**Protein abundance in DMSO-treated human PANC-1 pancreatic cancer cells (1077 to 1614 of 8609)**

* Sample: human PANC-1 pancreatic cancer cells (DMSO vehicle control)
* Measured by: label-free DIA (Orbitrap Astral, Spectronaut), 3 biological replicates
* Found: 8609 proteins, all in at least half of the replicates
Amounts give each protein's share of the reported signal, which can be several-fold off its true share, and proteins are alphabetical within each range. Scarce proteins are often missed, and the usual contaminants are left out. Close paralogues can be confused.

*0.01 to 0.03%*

* AAMDC
* ABCF2
* ABHD10
* ACAA2
* ACAD9
* ACADVL
* ACOX1
* ACSL3
* ADA
* ADH5
* ADRM1
* AFAP1L2
* AGPS
* AK6
* AKR1A1
* AKR7A2
* AKT1
* ALDH1A3
* ALDH1B1
* ALDH7A1
* ALDH9A1
* ANLN
* ANP32E
* ANPEP
* AP1B1
* AP1G1
* AP2A2
* AP3S1
* ARFGAP1
* ARHGAP1
* ARHGAP10
* ARL1
* ARMC1
* ARMT1
* ARPC1A
* ASPH
* ASXL1
* ATAD3A
* ATF1
* ATOX1
* ATP1A1
* ATP5F1C
* ATP5F1D
* ATP5IF1
* ATP5MG
* ATP5PD
* ATP5PO
* BAIAP2L1
* BLVRB
* BRIX1
* BROX
* BUD31
* C11orf68
* CA8
* CAP2
* CARHSP1
* CASP3
* CAT
* CAV1
* CBFB
* CBR1
* CBS
* CBX5
* CCAR1
* CCDC6
* CCS
* CD109
* CD2AP
* CD2BP2
* CD47
* CD9
* CDC123
* CDC73
* CDK11B
* CDK16
* CEP170
* CFL2
* CHD4
* CHLSN
* CHMP4A
* CIAO2B
* CIRBP
* CKAP4
* CKAP5
* CKS1B
* CLIP1
* CLPB
* CMPK1
* CNPY2
* COA4
* COL18A1
* COLGALT1
* COPS2
* COPS5
* COX7A2
* CPNE8
* CPSF6
* CPSF7
* CRK
* CRKL
* CRTAP
* CRYBG3
* CSK
* CSTF2
* CTBP1
* CTNNBL1
* CTNND1
* CTPS2
* CTSA
* CUL1
* CUL3
* CUL7
* CWC15
* CWC27
* CWF19L1
* CYB5B
* DAD1
* DAP3
* DAZAP1
* DCPS
* DDX23
* DDX24
* DDX27
* DDX47
* DENR
* DFFA
* DHCR7
* DHFR
* DHX30
* DNAJA3
* DNMT1
* DOCK10
* DOHH
* DPY30
* DRG2
* DYNC1LI1
* DYNLRB1
* ECHDC1
* ECI2
* EDC4
* EDRF1
* EFCAB13
* EHD2
* EHD3
* EIF2A
* EIF2B3
* EIF2B4
* ELAC2
* EMC1
* EMG1
* EML4
* ENY2
* EPHA2
* EPHX1
* EPS15L1
* ERCC6L
* ERGIC1
* ERLIN1
* ERLIN2
* ERO1A
* ERP44
* ESYT1
* FADD
* FAF2
* FAM13A
* FAM177A1
* FAM98B
* FARSA
* FHIP2A
* FKBP10
* FKBP5
* FKBP9
* FLNC
* FUBP3
* FXR2
* GALNT7
* GAR1
* GATD1
* GCLM
* GFPT1
* GFPT2
* GFUS
* GGCT
* GGH
* GMFB
* GNE
* GNG12
* GNL3
* GNS
* GPS1
* GSTM2
* GYG1
* HACD3
* HADH
* HAT1
* HCFC1
* HDAC1
* HDAC2
* HEBP2
* HERC4
* HIBADH
* HINT2
* HNRNPH2
* HNRNPLL
* HNRNPUL1
* HPCAL1
* HSP90AA4P
* HSPA1L
* HSPBP1
* HTATSF1
* HYPK
* ICAM1
* IDH3G
* IFITM3
* IGF2BP1
* INO80
* INPP5K
* ISG15
* ISOC1
* ITPA
* IVD
* IWS1
* KIF1B
* KLC2
* KLC4
* KPNA5
* LAMTOR5
* LANCL1
* LAP3
* LMAN1
* LMNB2
* LONP1
* LPCAT2
* LRBA
* LRPAP1
* LRRFIP1
* LRRFIP2
* LSM2
* LSM3
* LUC7L
* LUC7L2
* LUC7L3
* LYPLA2
* LYPLAL1
* LYST
* MACF1
* MAP1LC3B2/MAP1LC3B
* MAP2K1
* MAPK1
* MARCKS
* MBOAT7
* MCMBP
* ME2
* MEMO1
* MIEN1
* MLEC
* MRE11
* MRPL18
* MRPL19
* MRPL38
* MRPL44
* MRPL46
* MRPS16
* MRPS18B
* MRPS22
* MRPS34
* MSH2
* MT-CO2
* MTA2
* MTCH2
* MTCL1
* MTDH
* MTHFD1L
* MTREX
* MYCBP
* MYDGF
* MYEF2
* MYO1C
* NAA10
* NAE1
* NAGK
* NAPA
* NAT10
* NCAPD2
* NDUFA4
* NDUFAB1
* NDUFB11
* NDUFS1
* NDUFS2
* NDUFS3
* NENF
* NFKBIB
* NHERF1
* NHLRC2
* NIF3L1
* NIFK
* NLN
* NOMO2
* NOP56
* NRAS
* NRDC
* NSDHL
* NT5DC1
* NUCB1
* NUCKS1
* NUDCD1
* NUDT3
* NUMA1
* NUP62
* NUP88
* NUP98
* OCIAD1
* OGA
* OGT
* OMA1
* OXSR1
* P4HA1
* P4HA2
* PACSIN2
* PAK4
* PAPSS1
* PARN
* PBDC1
* PDCD10
* PDCD11
* PDCD2L
* PDCL3
* PDHA1
* PDXK
* PEA15
* PFDN1
* PGM2L1
* PGM3
* PHF6
* PIN1
* PIR
* PITPNB
* PLS1
* PMPCA
* PMPCB
* PMS2
* PMVK
* PNN
* POFUT1
* POLA2
* POLE3
* POLR1G
* POLR2H
* POR
* PPAT
* PPCS
* PPIF
* PPIL1
* PPME1
* PPP1R14A
* PPP1R14B
* PPP1R2
* PPP4C
* PPP6R3
* PPT1
* PRDX2
* PREP
* PROCR
* PRPF40A
* PRPF6
* PRRC2C
* PSMB1
* PSMB2
* PSMB7
* PSMD12
* PSMD3
* PSMD5
* PSMD9
* PTBP3
* PTRH2
* PUS1
* PWP1
* QARS1
* QKI
* QTRT2
* RAB14
* RAB5A
* RABIF
* RANBP3
* RAP1GDS1
* RBM12
* RBM14
* RBM25
* RBM28
* RBM4B
* RBM5
* RDH11
* REXO2
* RFC2
* RHEB
* RHOC
* RPA2
* RRP12
* RSU1
* RTN3
* RTRAF
* SAFB
* SAR1A
* SART1
* SART3
* SBDS
* SCAMP3
* SCCPDH
* SDHA
* SDHB
* SEC23A
* SEC23IP
* SEC63
* SEMA4B
* SEPTIN6
* SERF2
* SETDB1
* SF3B5
* SFXN1
* SGO2
* SKIC8
* SLC16A3
* SLC1A5
* SLC25A6
* SLC26A11
* SLC29A1
* SLC3A2
* SMARCC1
* SMC1A
* SMG6
* SMU1
* SNAPC2
* SNRNP40
* SNRPF
* SNRPN
* SNX12
* SNX2
* SNX6
* SPATS2L
* SPC24
* SPINT2
* SPTLC1
* SRP54
* SRP72
* SRP9
* SRPRB
* SRRM1
* SRSF10
* SSBP1
* SSR4
* STAT1
* STAU1
* STK24
* STK26
* SUCLA2
* SUCLG2
* SUMO1
* SWAP70
* SYNM
* TARS3
* TATDN1
* TBCD
* TBL1XR1
* TCOF1
* TECR
* TGOLN2
* THOC6
* TIMM44
* TIMM8B
* TIPRL
* TK1
* TLN2
* TM9SF3
* TM9SF4
* TMA7
* TMCO1
* TMED10
* TMEM43
* TMX2
* TOLLIP
* TOMM34
* TOR1AIP1
* TPM2
* TPP2
* TPR
* TRA2B
* TRAPPC3
* TRIM25
* TRMT10C
* TRMT112
* TRMT6
* TSN
* TSSC4
* TUT4
* TWF1
* TXLNA
* TXNDC9
* TYMS
* UAP1L1
* UBE2C
* UBE2G1
* UBE2V2
* UBL5
* UBQLN2
* UBQLN4
* UBR4
* UBTF
* UCHL5
* UFD1
* UPF1
* UQCRB
* UQCRFS1
* UROD
* USO1
* USP39
* USP7
* UTP14A
* VAPB
* VASP
* VAT1
* VAV2
* VPS26A
* VPS29
* VPS4B
* VRK1
* WBP11
* WDR12
* WDR82
* XPNPEP1
* XPO5
* XRN2
* YKT6
* YTHDF2
* YTHDF3
* ZC3HAV1
* ZFR
* ZMPSTE24
* ZRANB2